== Bordetella pertussis IclR-family regulatory protein (BP2645) ==

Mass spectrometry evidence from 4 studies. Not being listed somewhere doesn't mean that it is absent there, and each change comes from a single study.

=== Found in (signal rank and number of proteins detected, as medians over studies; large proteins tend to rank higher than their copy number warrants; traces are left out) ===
  cultured cells; #760 of 1500 (3 studies, 590 to 910)

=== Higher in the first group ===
  hfq deletion vs wild type, both in iron-depleted medium [Bordetella pertussis Tohama I cultured in Steiner-Scholte medium]: 2.9-fold (n=4)

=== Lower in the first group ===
  hfq deletion vs wild type, both in iron-replete medium [Bordetella pertussis Tohama I cultured in Steiner-Scholte medium]: quantified only in WT iron-replete (n=4)